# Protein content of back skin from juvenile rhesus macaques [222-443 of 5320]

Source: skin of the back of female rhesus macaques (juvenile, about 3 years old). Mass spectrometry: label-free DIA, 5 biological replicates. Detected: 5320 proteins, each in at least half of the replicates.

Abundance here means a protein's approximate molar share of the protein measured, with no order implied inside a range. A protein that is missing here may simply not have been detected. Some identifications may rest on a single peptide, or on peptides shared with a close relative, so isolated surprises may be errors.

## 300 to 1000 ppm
id	name
A0A1D5Q0T7	
A0A1D5Q3R9	
A0A1D5Q732	
A0A1D5QBY1	
A0A1D5QCV8	
A0A1D5QIG3	
A0A1D5QN55	
AHCY	Adenosylhomocysteinase
AKR1C1	Aldo-keto reductase family 1 member C1
ANXA1	Annexin
ATP2A2	Calcium-transporting ATPase
C20H16orf96	Chromosome 20 C16orf96 homolog
CALM1	EF-hand calcium-binding domain-containing protein 11
CAP1	Adenylyl cyclase-associated protein
CAPZA2	F-actin-capping protein subunit alpha
CCT8	T-complex protein 1 subunit theta
CKB	Creatine kinase B-type
DONSON	ATP synthase peripheral stalk subunit OSCP, mitochondrial
DYNLL2	Dynein light chain
EGK_00344	Basement membrane-specific heparan sulfate proteoglycan core protein
EGK_08197	Myosin heavy chain 1
EGK_12465	Periplakin
EGK_13306	Keratin-associated protein
EGK_18628	Ig-like domain-containing protein
ELOA	Large ribosomal subunit protein uL5
F6QN95	
F6SAK8	
F6TLV2	
F6WHL1	
F6XF63	
F6ZCC4	
F7EU16	
F7EZT6	
F7FMQ2	
F7HCD8	
F7HH64	
FBLN5	Fibulin-5
FGB	Fibrinogen beta chain
G7N0E8	
GSTM1	Glutathione S-transferase
HNRNPDL	Heterogeneous nuclear ribonucleoprotein D-like
HNRNPR	Heteroous nuclear ribonucleoprotein R
HPX	Hemopexin
HRG	Histidine-rich glycoprotein
HSPB6	Heat shock protein beta-6
HSPD1	60 kDa heat shock protein, mitochondrial
IDH2	isocitrate dehydrogenase (NADP(+))
IFITM10	Cathepsin D
KRT28	Keratin 28
KRT74	Keratin 74
KRT75	Keratin 75
LAP3	Cytosol aminopeptidase
LOC106996346	Small ribosomal subunit protein uS2
LOC703769	Uncharacterized protein
LOC706087	40S ribosomal protein S12
MACROH2A1	MacroH2A.1 histone
MUCL1	Mucin-like 1
MYLK	Myosin light chain kinase, smooth muscle
PLS3	Plastin-3
PRDX5	Peroxiredoxin-5
PTGES3	Prostaglandin E synthase 3
PYCR3	Elongation factor 1-delta
RAN	GTP-binding nuclear protein Ran
RPL12	Large ribosomal subunit protein uL11
RPL6	60S ribosomal protein L6
S100A2	Protein S100
SLC25A3	Solute carrier family 25 member 3
SOD3	Superoxide dismutase [Cu-Zn]
SPTAN1	Spectrin alpha chain, non-erythrocytic 1
SRSF1	Serine/arginine-rich splicing factor 1
TALDO1	Transaldolase
TPM4	Tropomyosin 4
TTR	Transthyretin
TXNDC17	Thioredoxin domain-containing protein 17
ZNHIT6	Box C/D snoRNA protein 1

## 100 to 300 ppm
id	protein name
A0A1D5Q0B2	
A0A1D5Q0H4	
A0A1D5Q4K0	
A0A1D5Q507	
A0A1D5Q5I8	
A0A1D5Q5N4	
A0A1D5QA62	
A0A1D5QBS2	
A0A1D5QDB6	
A0A1D5QL50	
A0A1D5QMT3	
A0A1D5QNC7	
A0A1D5QNS3	
A0A1D5QRL3	
A0A1D5QS65	
A0A1D5QT60	
A0A1D5QVT4	
A0A1D5QWN7	
A0A1D5QWZ3	
A0A1D5QX99	
A0A1D5QY92	
A0A1D5R005	
A0A1D5R1V4	
A0A1D5R218	
A0A1D5RC94	
A0A1D5RDJ3	
A0A1D5RJF7	
ACAT1	Acetyl-CoA acetyltransferase, mitochondrial
ACO2	Aconitate hydratase, mitochondrial
ACTN4	Actinin alpha 4
AHNAK2	Protein AHNAK2
AKR1B10	Aldo-keto reductase family 1 member B10
ALDH2	aldehyde dehydrogenase (NAD(+))
AMBP	Protein AMBP
APOBEC2	mRNA(cytosine(6666)) deaminase
ARF1	ADP-ribosylation factor
ARPC4	Actin-related protein 2/3 complex subunit 4
BANF1	Barrier-to-autointegration factor
BAT1	RNA helicase
BLVRB	Flavin reductase (NADPH)
CA2	Carbonic anhydrase
CALML3	Calmodulin-like protein 3
CAPG	Macrophage-capping protein
CCT3	T-complex protein 1 subunit gamma
CD44	CD44 antigen
CDA	Cytidine deaminase
CDSN	Corneodesmosin
CLIC1	Chloride intracellular channel protein
CNN1	Calponin
COL4A2	Collagen type IV alpha 2 chain
COMT	Catechol O-methyltransferase
COX5A	Cytochrome c oxidase subunit 5A, mitochondrial
CPA3	Carboxypeptidase A3
CS	Citrate synthase
CTNNB1	Catenin beta-1
CTTN	Src substrate cortactin
DLST	Dihydrolipoyllysine-residue succinyltransferase component of 2-oxoglutarate dehydrogenase complex, mitochondrial
ECHDC1	Ethylmalonyl-CoA decarboxylase
EGK_00189	phosphopyruvate hydratase
EGK_01329	Protein S100-A3
EGK_03689	Cytokeratin-2P
EGK_05375	Malate dehydrogenase
EGK_10962	Electron transfer flavoprotein subunit beta
EGK_11809	Histidine-rich glycoprotein
EGK_13327	Keratin-associated protein
EGK_14548	Histone H2B
EGK_16177	Fibrinogen gamma chain
EGK_17229	Calnexin
EGK_20887	Lysosome-associated membrane glycoprotein 2
EGK_21311	Thymosin beta-4
EHD2	EH domain containing 2
EIF5A	Eukaryotic translation initiation factor 5A
ERP29	Endoplasmic reticulum resident protein 29
F6VS17	
F6VZ47	
F6ZLR4	
F7AEW6	
F7B4B7	
F7D0N2	
F7GMQ6	
F7H1H7	
F7HJS5	
FAU	FAU ubiquitin like and ribosomal protein S30 fusion
FLNB	Filamin B
G7MN44	
G7MS41	
G7NCJ8	
GCN1	60S acidic ribosomal protein P0
GLRX	Glutaredoxin-1
GPI	Glucose-6-phosphate isomerase
HADH	Hydroxyacyl-coenzyme A dehydrogenase, mitochondrial
HADHA	Trifunctional enzyme subunit alpha, mitochondrial
HEMK1	HemK methyltransferase family member 1
HNRNPD	Heterogeneous nuclear ribonucleoprotein D0
HNRNPU	Heterogeneous nuclear ribonucleoprotein U
HSPCA	Heat shock 90kDa protein 1, alpha
KHSRP	Far upstream element-binding protein 2
KLHL41	Kelch-like protein 41
KRT73	Keratin 73
LAMB2	Laminin subunit beta-2
LASP1	LIM and SH3 domain protein 1
LGALS3	Galectin
LOC100430319	Alpha-2-macroglobulin
LOC694628	Annexin
LOC705178	Cytochrome b-c1 complex subunit Rieske, mitochondrial
LOC720791	Ribonuclease inhibitor
MAP4	Microtubule-associated protein
ME1	Malic enzyme
NACA	Nascent polypeptide associated complex subunit alpha
NCL	Nucleolin
OLFML1	Olfactomedin like 1
PCBP2	Poly(rC) binding protein 2
PDLIM5	PDZ and LIM domain 5
PGM1	Phosphoglucomutase 1
PHF3	PHD finger protein 3
PHGDH	D-3-phosphoglycerate dehydrogenase
PRDX3	Thioredoxin-dependent peroxide reductase, mitochondrial
RAB33B	small monomeric GTPase
RPL29	60S ribosomal protein L29
RPL30	Large ribosomal subunit protein eL30
RPL38	Large ribosomal subunit protein eL38
RPL4	Large ribosomal subunit protein uL4
RPLP1	Large ribosomal subunit protein P1
RPS16	Small ribosomal subunit protein uS9
RPS19	Small ribosomal subunit protein eS19
RPS3	Small ribosomal subunit protein uS3
RPS8	40S ribosomal protein S8
RTN4	Reticulon
S100A16	Protein S100
SERPINH1	Serpin H1
SKP1	Serine/threonine-protein phosphatase
SPTBN1	Spectrin beta chain
SUCLG1	Succinate--CoA ligase [ADP/GDP-forming] subunit alpha, mitochondrial
SYNM	Synemin
THY1	Thy-1 membrane glycoprotein
TLN1	Talin 1
TUBA4A	Tubulin alpha chain
UBE2N	E2 ubiquitin-conjugating enzyme
UGP2	UTP--glucose-1-phosphate uridylyltransferase
UQCRC1	Cytochrome b-c1 complex subunit 1, mitochondrial
VCAN	Versican core protein
VCL	Vinculin
VDAC2	Non-selective voltage-gated ion channel VDAC2
VDAC3	Non-selective voltage-gated ion channel VDAC3
WDR1	WD repeat-containing protein 1
XRCC6	X-ray repair cross-complementing protein 6
ZNF490	Zinc finger protein 490